== TGGT1_220950, Mitochondrial association factor 1, Toxoplasma gondii ==

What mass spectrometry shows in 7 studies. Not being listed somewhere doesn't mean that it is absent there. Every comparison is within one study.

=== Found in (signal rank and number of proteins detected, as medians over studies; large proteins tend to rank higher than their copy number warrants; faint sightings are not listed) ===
* cultured cells [no. 210 of 2600 (1 study)]
* tachyzoites [no. 700 of 4400 (3 studies, 200 to 1800)]

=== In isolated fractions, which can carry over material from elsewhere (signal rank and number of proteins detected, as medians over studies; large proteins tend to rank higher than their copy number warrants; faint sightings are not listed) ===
* tachyzoites, exosomes [no. 12 of 320 (1 study)]
* tachyzoites, vesicle-depleted supernatant [no. 16 of 510 (1 study)]
* tachyzoites, secreted proteins [no. 21 of 610 (1 study)]
* tachyzoites, ectosomes [no. 17 of 230 (1 study)]
* tachyzoites, cytoskeleton [no. 45 of 980 (1 study)]

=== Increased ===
* Toxoplasma gondii infection vs uninfected [cultured human cells]: quantified only in infected (n=6)
* Toxoplasma gondii infection vs uninfected [mitochondria enriched from cultured human cells]: quantified only in infected (n=3)
* iron depletion (deferoxamine) vs control [Toxoplasma gondii GT1 tachyzoites purified from infected human foreskin fibroblast cultures]: 1.9-fold (n=3)